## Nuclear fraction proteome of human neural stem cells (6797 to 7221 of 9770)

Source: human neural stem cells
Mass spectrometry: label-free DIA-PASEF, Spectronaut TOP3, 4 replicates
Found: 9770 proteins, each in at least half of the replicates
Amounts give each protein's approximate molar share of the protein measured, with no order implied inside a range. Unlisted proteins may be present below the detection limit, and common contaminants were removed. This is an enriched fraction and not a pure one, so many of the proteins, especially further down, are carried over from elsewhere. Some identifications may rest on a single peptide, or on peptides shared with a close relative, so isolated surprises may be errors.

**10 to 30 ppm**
AAK1 (AP2-associated protein kinase 1); ABCB8 (Mitochondrial potassium channel ATP-binding subunit); ABHD13 (Protein ABHD13); ACVR2A (Activin receptor type-2A); ADSS1 (Adenylosuccinate synthetase isozyme 1); AFAP1 (Actin filament-associated protein 1); AGBL5 (Cytosolic carboxypeptidase-like protein 5); ALDH1A1 (Aldehyde dehydrogenase 1A1); ALMS1 (Centrosome-associated protein ALMS1); AMOT (Angiomotin); ANO8 (Anoctamin-8); ARFGEF1 (Brefeldin A-inhibited guanine nucleotide-exchange protein 1).
ARFRP1 (ADP-ribosylation factor-related protein 1); ARHGAP22 (Rho GTPase-activating protein 22); ARHGAP31 (Rho GTPase-activating protein 31); ARHGAP32 (Rho GTPase-activating protein 32); ARHGEF10 (Rho guanine nucleotide exchange factor 10); ARHGEF6 (Rho guanine nucleotide exchange factor 6); ARL10 (ADP-ribosylation factor-like protein 10); ARL4C (ADP-ribosylation factor-like protein 4C); ARL5B (ADP-ribosylation factor-like protein 5B); ARMC8 (Armadillo repeat-containing protein 8); ARMC9 (LisH domain-containing protein ARMC9); ARRB1 (Beta-arrestin-1).
ARV1 (Protein ARV1); ASB7 (Ankyrin repeat and SOCS box protein 7); ASPSCR1 (Tether containing UBX domain for GLUT4); ATP5MGL (ATP synthase subunit g 2, mitochondrial); ATP8A1 (Phospholipid-transporting ATPase IA); ATXN1L (Ataxin-1-like); ATXN7L1 (Ataxin-7-like protein 1); B4GALT4 (Beta-1,4-galactosyltransferase 4); BACE1 (Beta-secretase 1); BBS4 (BBSome complex member BBS4); BIRC2 (Baculoviral IAP repeat-containing protein 2); BLOC1S1 (Biogenesis of lysosome-related organelles complex 1 subunit 1).
BMP1 (Bone morphogenetic protein 1); BMP3 (Bone morphogenetic protein 3); BOLA2 (BolA-like protein 2); BPGM (Bisphosphoglycerate mutase); BTN2A1 (Butyrophilin subfamily 2 member A1); C1GALT1C1 (C1GALT1-specific chaperone 1); C6orf47 (Uncharacterized protein C6orf47); C9orf72 (Guanine nucleotide exchange factor C9orf72); CACNA1H (Voltage-dependent T-type calcium channel subunit alpha-1H); CASP6 (Caspase-6); CBFA2T2 (Protein CBFA2T2); CBX4 (E3 SUMO-protein ligase CBX4).
CC2D2B (Protein CC2D2B); CCDC117 (Coiled-coil domain-containing protein 117); CCDC177 (Coiled-coil domain-containing protein 177); CCDC22 (Coiled-coil domain-containing protein 22); CCDC73 (Coiled-coil domain-containing protein 73); CCDC92 (Coiled-coil domain-containing protein 92); CD55 (Complement decay-accelerating factor); CD9 (CD9 antigen); CDAN1 (Codanin-1); CDC37L1 (Hsp90 co-chaperone Cdc37-like 1); CDCA7 (Cell division cycle-associated protein 7); CDH3 (Cadherin-3).
CDH8 (Cadherin-8); CDK19 (Cyclin-dependent kinase 19); CELSR3 (Cadherin EGF LAG seven-pass G-type receptor 3); CEP120 (Centrosomal protein of 120 kDa); CEP250 (Centrosome-associated protein CEP250); CEP89 (Centrosomal protein of 89 kDa); CFAP36 (Cilia- and flagella-associated protein 36); CFAP97 (Cilia- and flagella-associated protein 97); CHMP7 (Charged multivesicular body protein 7); CIAO3 (Cytosolic iron-sulfur assembly component 3); CLDN10 (Claudin-10); CLK1 (Dual specificity protein kinase CLK1).
CLMN (Calmin); COG4 (Conserved oligomeric Golgi complex subunit 4); COG7 (Conserved oligomeric Golgi complex subunit 7); COMMD1 (COMM domain-containing protein 1); COMMD3 (COMM domain-containing protein 3); COMMD8 (COMM domain-containing protein 8); COQ7 (NADPH-dependent 3-demethoxyubiquinone 3-hydroxylase, mitochondrial); COX16 (Cytochrome c oxidase assembly protein COX16 homolog, mitochondrial); COX18 (Cytochrome c oxidase assembly protein COX18, mitochondrial); COX6B1 (Cytochrome c oxidase subunit 6B1); CPE (Carboxypeptidase E); CPPED1 (Serine/threonine-protein phosphatase CPPED1).
CRISPLD1 (Cysteine-rich secretory protein LCCL domain-containing 1); CRYBG3 (Very large A-kinase anchor protein); CSTB (Cystatin-B); CSTPP1 (Centriolar satellite-associated tubulin polyglutamylase complex regulator 1); CTDP1 (RNA polymerase II subunit A C-terminal domain phosphatase); CTIF (CBP80/20-dependent translation initiation factor); CYB5D2 (Neuferricin); DBI (Acyl-CoA-binding protein); DCAF17 (DDB1- and CUL4-associated factor 17); DCK (Deoxycytidine kinase); DCP1A (mRNA-decapping enzyme 1A); DCUN1D3 (DCN1-like protein 3).
DDHD1 (Phospholipase DDHD1); DENND11 (DENN domain-containing protein 11); DENND1A (DENN domain-containing protein 1A); DGUOK (Deoxyguanosine kinase, mitochondrial); DHPS (Deoxyhypusine synthase); DNAH5 (Dynein axonemal heavy chain 5); DNAJB5 (DnaJ homolog subfamily B member 5); DNASE2 (Deoxyribonuclease-2-alpha); DNPEP (Aspartyl aminopeptidase); DOCK5 (Dedicator of cytokinesis protein 5); DOHH (Deoxyhypusine hydroxylase); DPP7 (Dipeptidyl peptidase 2).
DTWD2 (tRNA-uridine aminocarboxypropyltransferase 2); DUS2 (tRNA-dihydrouridine(20) synthase [NAD(P)+]-like); E2F1 (Transcription factor E2F1); ECD (Protein ecdysoneless homolog); EDNRA (Endothelin-1 receptor); EEIG2 (EEIG family member 2); EFNA3 (Ephrin-A3); EFNB2 (Ephrin-B2); EHHADH (Peroxisomal bifunctional enzyme); EIF1AD (Probable RNA-binding protein EIF1AD); EMILIN1 (EMILIN-1); EPHB1 (Ephrin type-B receptor 1).
ERICH1 (Glutamate-rich protein 1); EXT1 (Exostosin-1); F8A1 (40-kDa huntingtin-associated protein); FAAH (Fatty-acid amide hydrolase 1); FAAP100 (Fanconi anemia core complex-associated protein 100); FAM110A (Protein FAM110A); FAM210A (Protein FAM210A); FAM83D (Protein FAM83D); FANCA (Fanconi anemia group A protein); FARP2 (FERM, ARHGEF and pleckstrin domain-containing protein 2); FBXO2 (F-box only protein 2); FBXO21 (F-box only protein 21).
FGD6 (FYVE, RhoGEF and PH domain-containing protein 6); FGFRL1 (Fibroblast growth factor receptor-like 1); FHIP2A (FHF complex subunit HOOK interacting protein 2A); FITM2 (Acyl-coenzyme A diphosphatase FITM2); FKRP (Ribitol 5-phosphate transferase FKRP); FRYL (Protein furry homolog-like); FRZB (Secreted frizzled-related protein 3); FUT11 (GDP-fucose protein O-fucosyltransferase 4); FXYD1 (Phospholemman); GALNS (N-acetylgalactosamine-6-sulfatase); GALNT10 (Polypeptide N-acetylgalactosaminyltransferase 10); GCLC (Glutamate--cysteine ligase catalytic subunit).
GDAP2 (Ganglioside-induced differentiation-associated protein 2); GDPD2 (Glycerophosphoinositol inositolphosphodiesterase GDPD2); GEMIN2 (Gem-associated protein 2); GEN1 (Flap endonuclease GEN homolog 1); GET4 (Golgi to ER traffic protein 4 homolog); GFOD2 (Glucose-fructose oxidoreductase domain-containing protein 2); GK (Glycerol kinase); GLA (Alpha-galactosidase A); GLIS2 (Zinc finger protein GLIS2); GLIS3 (Zinc finger protein GLIS3); GLUD2 (Glutamate dehydrogenase 2, mitochondrial); GMDS (GDP-mannose 4,6 dehydratase).
GMIP (GEM-interacting protein); GRK2 (Beta-adrenergic receptor kinase 1); GRK4 (G protein-coupled receptor kinase 4); GRM3 (Metabotropic glutamate receptor 3); GSTCD (Glutathione S-transferase C-terminal domain-containing protein); GTF2H5 (General transcription factor IIH subunit 5); GZF1 (GDNF-inducible zinc finger protein 1); HECA (Headcase protein homolog); HECW2 (E3 ubiquitin-protein ligase HECW2); HES4 (Transcription factor HES-4); HEXIM1 (Protein HEXIM1); HID1 (Protein HID1).
HIKESHI (Protein Hikeshi); HLA-H (Putative HLA class I histocompatibility antigen, alpha chain H); ID4 (DNA-binding protein inhibitor ID-4); IFNGR1 (Interferon gamma receptor 1); IKZF5 (Zinc finger protein Pegasus); IQSEC2 (IQ motif and SEC7 domain-containing protein 2); ISCA2 (Iron-sulfur cluster assembly 2 homolog, mitochondrial); KANSL1L (KAT8 regulatory NSL complex subunit 1-like protein); KCNAB2 (Voltage-gated potassium channel subunit beta-2); KLHDC8A (Kelch domain-containing protein 8A); KLHL36 (Kelch-like protein 36); KMT5B (Histone-lysine N-methyltransferase KMT5B).
LARP1B (La-related protein 1B); LCMT2 (tRNA wybutosine-synthesizing protein 4); LEKR1 (Protein LEKR1); LETMD1 (LETM1 domain-containing protein 1); LGALS8 (Galectin-8); LHFPL2 (LHFPL tetraspan subfamily member 2 protein); LMF1 (Lipase maturation factor 1); LRCH1 (Leucine-rich repeat and calponin homology domain-containing protein 1); LRFN1 (Leucine-rich repeat and fibronectin type III domain-containing protein 1); LRP1B (Low-density lipoprotein receptor-related protein 1B); LRRC49 (Leucine-rich repeat-containing protein 49); LRSAM1 (E3 ubiquitin-protein ligase LRSAM1).
LXN (Latexin); LYSMD1 (LysM and putative peptidoglycan-binding domain-containing protein 1); LZIC (Protein LZIC); MACIR (Macrophage immunometabolism regulator); MAFK (Transcription factor MafK); MALT1 (Mucosa-associated lymphoid tissue lymphoma translocation protein 1); MAN1B1 (Endoplasmic reticulum mannosyl-oligosaccharide 1,2-alpha-mannosidase); MANEA (Glycoprotein endo-alpha-1,2-mannosidase); MAP3K4 (Mitogen-activated protein kinase kinase kinase 4); MAP9 (Microtubule-associated protein 9); MAPK8 (Mitogen-activated protein kinase 8); MARF1 (Meiosis regulator and mRNA stability factor 1).
MB21D2 (Nucleotidyltransferase MB21D2); MBD2 (Methyl-CpG-binding domain protein 2); MBNL1 (Muscleblind-like protein 1); ME3 (NADP-dependent malic enzyme, mitochondrial); MEA1 (Male-enhanced antigen 1); MED10 (Mediator of RNA polymerase II transcription subunit 10); MED12L (Mediator of RNA polymerase II transcription subunit 12-like protein); MIER3 (Mesoderm induction early response protein 3); MMP14 (Matrix metalloproteinase-14); MORC4 (MORC family CW-type zinc finger protein 4); MPLKIP (M-phase-specific PLK1-interacting protein); MROH2B (Maestro heat-like repeat-containing protein family member 2B).
MRPL42 (Large ribosomal subunit protein mL42); MTM1 (Myotubularin); MTMR14 (Phosphatidylinositol-3,5-bisphosphate 3-phosphatase MTMR14); MTRF1 (Peptide chain release factor 1, mitochondrial); MXD4 (Max dimerization protein 4); MYD88 (Myeloid differentiation primary response protein MyD88); MYNN (Myoneurin); MYT1 (Myelin transcription factor 1); MZT2A (Mitotic-spindle organizing protein 2A); NAIF1 (Nuclear apoptosis-inducing factor 1); NCAM2 (Neural cell adhesion molecule 2); NCBP2AS2 (Protein NCBP2AS2).
NCKIPSD (NCK-interacting protein with SH3 domain); NDUFAF1 (Complex I intermediate-associated protein 30, mitochondrial); NEK6 (Serine/threonine-protein kinase Nek6); NEMP2 (Nuclear envelope integral membrane protein 2); NEU1 (Sialidase-1); NGLY1 (Peptide-N(4)-(N-acetyl-beta-glucosaminyl)asparagine amidase); NGRN (Neugrin); NLGN4X (Neuroligin-4, X-linked); NRBF2 (Nuclear receptor-binding factor 2); NRG1 (Pro-neuregulin-1, membrane-bound isoform); NSUN3 (tRNA (cytosine(34)-C(5))-methyltransferase, mitochondrial); NUDT4 (Diphosphoinositol polyphosphate phosphohydrolase 2).
NUDT9 (ADP-ribose pyrophosphatase, mitochondrial); OMA1 (Metalloendopeptidase OMA1, mitochondrial); ORAI2 (Protein orai-2); ORMDL3 (ORM1-like protein 3); OTUD5 (OTU domain-containing protein 5); OTULIN (Ubiquitin thioesterase otulin); OXNAD1 (Oxidoreductase NAD-binding domain-containing protein 1); PAIP2 (Polyadenylate-binding protein-interacting protein 2); PAN2 (PAN2-PAN3 deadenylation complex catalytic subunit PAN2); PAN3 (PAN2-PAN3 deadenylation complex subunit PAN3); PANK3 (Pantothenate kinase 3); PAQR3 (Progestin and adipoQ receptor family member 3).
PCDH1 (Protocadherin-1); PCDHB14 (Protocadherin beta-14); PCDHGB4 (Protocadherin gamma-B4); PCDHGB6 (Protocadherin gamma-B6); PCMTD1 (Protein-L-isoaspartate O-methyltransferase domain-containing protein 1); PCMTD2 (Protein-L-isoaspartate O-methyltransferase domain-containing protein 2); PCTP (Phosphatidylcholine transfer protein); PDGFRB (Platelet-derived growth factor receptor beta); PDK2 ([Pyruvate dehydrogenase (acetyl-transferring)] kinase isozyme 2, mitochondrial); PEDS1 (Plasmanylethanolamine desaturase 1); PGAP6 (Post-GPI attachment to proteins factor 6); PHETA1 (Sesquipedalian-1).
PHPT1 (14 kDa phosphohistidine phosphatase); PIEZO1 (Piezo-type mechanosensitive ion channel component 1); PIGO (GPI ethanolamine phosphate transferase 3, catalytic subunit); PKMYT1 (Membrane-associated tyrosine- and threonine-specific cdc2-inhibitory kinase); PLAGL2 (Zinc finger protein PLAGL2); PLEKHA1 (Pleckstrin homology domain-containing family A member 1); PLEKHH3 (Pleckstrin homology domain-containing family H member 3); PLEKHJ1 (Pleckstrin homology domain-containing family J member 1); POC1A (POC1 centriolar protein homolog A); POMT2 (Protein O-mannosyl-transferase 2); POSTN (Periostin); POU3F1 (POU domain, class 3, transcription factor 1).
PPCS (Phosphopantothenate--cysteine ligase); PPM1F (Protein phosphatase 1F); PPP2R2D (Serine/threonine-protein phosphatase 2A 55 kDa regulatory subunit B delta isoform); PPP6R1 (Serine/threonine-protein phosphatase 6 regulatory subunit 1); PRDM11 (PR domain-containing protein 11); PRMT6 (Protein arginine N-methyltransferase 6); PRMT7 (Protein arginine N-methyltransferase 7); PTGS1 (Prostaglandin G/H synthase 1); PTPMT1 (Phosphatidylglycerophosphatase and protein-tyrosine phosphatase 1); PXYLP1 (2-phosphoxylose phosphatase 1); R3HDM2 (R3H domain-containing protein 2); RAB36 (Ras-related protein Rab-36).
RAB39A (Ras-related protein Rab-39A); RAB3GAP1 (Rab3 GTPase-activating protein catalytic subunit); RABEP2 (Rab GTPase-binding effector protein 2); RALGPS2 (Ras-specific guanine nucleotide-releasing factor RalGPS2); RAMAC (RNA guanine-N7 methyltransferase activating subunit); RANBP10 (Ran-binding protein 10); RASAL2 (Ras GTPase-activating protein nGAP); RAVER2 (Ribonucleoprotein PTB-binding 2); RC3H2 (Roquin-2); RFX4 (Transcription factor RFX4); RGS10 (Regulator of G-protein signaling 10); RGS12 (Regulator of G-protein signaling 12).
RHOC (Rho-related GTP-binding protein RhoC); RHPN2 (Rhophilin-2); RNASEH2C (Ribonuclease H2 subunit C); RNF26 (E3 ubiquitin-protein ligase RNF26); RNF4 (E3 ubiquitin-protein ligase RNF4); ROBO1 (Roundabout homolog 1); ROGDI (Protein rogdi homolog); RP9 (Retinitis pigmentosa 9 protein); RPAIN (RPA-interacting protein); RPE (Ribulose-phosphate 3-epimerase); RPGR (X-linked retinitis pigmentosa GTPase regulator); RPP21 (Ribonuclease P protein subunit p21).
RRAGC (Ras-related GTP-binding protein C); RYK (Tyrosine-protein kinase RYK); S100A16 (Protein S100-A16); SAT2 (Thialysine N-epsilon-acetyltransferase); SATB1 (DNA-binding protein SATB1); SCARA3 (Scavenger receptor class A member 3); SEC11C (Signal peptidase complex catalytic subunit SEC11C); SEMA5A (Semaphorin-5A); SEMA6B (Semaphorin-6B); SEZ6L2 (Seizure 6-like protein 2); SH3D19 (SH3 domain-containing protein 19); SIAE (Sialate O-acetylesterase).
SIL1 (Nucleotide exchange factor SIL1); SIRT1 (NAD-dependent protein deacetylase sirtuin-1); SKIDA1 (SKI/DACH domain-containing protein 1); SLC16A9 (Monocarboxylate transporter 9); SLC25A46 (Mitochondrial outer membrane protein SLC25A46); SLC25A53 (Solute carrier family 25 member 53); SLC35C1 (GDP-fucose transporter 1); SLC35C2 (Solute carrier family 35 member C2); SLC44A4 (Choline transporter-like protein 4); SLC52A2 (Solute carrier family 52, riboflavin transporter, member 2); SLC7A8 (Large neutral amino acids transporter small subunit 2); SMPDL3B (Acid sphingomyelinase-like phosphodiesterase 3b).
SNAP47 (Synaptosomal-associated protein 47); SNX10 (Sorting nexin-10); SORCS1 (VPS10 domain-containing receptor SorCS1); SPATA1 (Spermatogenesis-associated protein 1); SPRYD7 (SPRY domain-containing protein 7); SQOR (Sulfide:quinone oxidoreductase, mitochondrial); SRD5A3 (Polyprenal reductase); STAM2 (Signal transducing adapter molecule 2); STK10 (Serine/threonine-protein kinase 10); STK33 (Serine/threonine-protein kinase 33); SUV39H1 (Histone-lysine N-methyltransferase SUV39H1); SYDE1 (Rho GTPase-activating protein SYDE1).
SYTL4 (Synaptotagmin-like protein 4); SZRD1 (SUZ RNA-binding domain-containing); TAB2 (TGF-beta-activated kinase 1 and MAP3K7-binding protein 2); TAF1C (TATA box-binding protein-associated factor RNA polymerase I subunit C); TAPT1 (Transmembrane anterior posterior transformation protein 1 homolog); TATDN3 (Deoxyribonuclease TATDN3); TBC1D13 (TBC1 domain family member 13); TBC1D23 (TBC1 domain family member 23); TBPL1 (TATA box-binding protein-like 1); TCEAL2 (Transcription elongation factor A protein-like 2); TCF4 (Transcription factor 4); TELO2 (Telomere length regulation protein TEL2 homolog).
TET1 (Methylcytosine dioxygenase TET1); TIGD4 (Tigger transposable element-derived protein 4); TIMM8B (Mitochondrial import inner membrane translocase subunit Tim8 B); TMCO3 (Transmembrane and coiled-coil domain-containing protein 3); TMEM120B (Transmembrane protein 120B); TMEM18 (Transmembrane protein 18); TMEM63A (Mechanosensitive cation channel TMEM63A); TMF1 (TATA element modulatory factor); TNC (Tenascin); TPMT (Thiopurine S-methyltransferase); TRAM2 (Translocating chain-associated membrane protein 2); TRAPPC10 (Trafficking protein particle complex subunit 10).
TRAPPC5 (Trafficking protein particle complex subunit 5); TRUB2 (Pseudouridylate synthase TRUB2, mitochondrial); TSEN2 (tRNA-splicing endonuclease subunit Sen2); TSPAN11 (Tetraspanin-11); TSPAN4 (Tetraspanin-4); TSPAN7 (Tetraspanin-7); TTC3 (E3 ubiquitin-protein ligase TTC3); TTC38 (Tetratricopeptide repeat protein 38); TUBGCP6 (Gamma-tubulin complex component 6); TXN2 (Thioredoxin, mitochondrial); UAP1 (UDP-N-acetylhexosamine pyrophosphorylase); ULBP3 (UL16-binding protein 3).
UNC119 (Protein unc-119 homolog A); USB1 (U6 snRNA phosphodiesterase 1); USP13 (Ubiquitin carboxyl-terminal hydrolase 13); USP20 (Ubiquitin carboxyl-terminal hydrolase 20); USP4 (Ubiquitin carboxyl-terminal hydrolase 4); VAMP4 (Vesicle-associated membrane protein 4); VPS35L (VPS35 endosomal protein-sorting factor-like); VPS37C (Vacuolar protein sorting-associated protein 37C); VPS41 (Vacuolar protein sorting-associated protein 41 homolog); WDR41 (WD repeat-containing protein 41); WDR7 (WD repeat-containing protein 7); WDR73 (Integrator complex assembly factor WDR73).
WLS (Protein wntless homolog); YIPF1 (Protein YIPF1); YTHDF1 (YTH domain-containing family protein 1); YY1AP1 (YY1-associated protein 1); ZBTB34 (Zinc finger and BTB domain-containing protein 34); ZDHHC2 (Palmitoyltransferase ZDHHC2); ZDHHC3 (Palmitoyltransferase ZDHHC3); ZFP82 (Zinc finger protein 82 homolog); ZFYVE16 (Zinc finger FYVE domain-containing protein 16); ZKSCAN4 (Zinc finger protein with KRAB and SCAN domains 4); ZNF14 (Zinc finger protein 14); ZNF174 (Zinc finger protein 174).
ZNF195 (Zinc finger protein 195); ZNF202 (Zinc finger protein 202); ZNF311 (Zinc finger protein 311); ZNF319 (Zinc finger protein 319); ZNF32 (Zinc finger protein 32); ZNF432 (Zinc finger protein 432); ZNF607 (Zinc finger protein 607); ZNF627 (Zinc finger protein 627); ZNF660 (Zinc finger protein 660); ZNF667 (Zinc finger protein 667); ZNF672 (Zinc finger protein 672); ZNF692 (Zinc finger protein 692).
ZNF697 (Zinc finger protein 697); ZNF71 (Endothelial zinc finger protein induced by tumor necrosis factor alpha); ZNF776 (Zinc finger protein 776); ZNHIT6 (Box C/D snoRNA protein 1); ZWILCH (Protein zwilch homolog).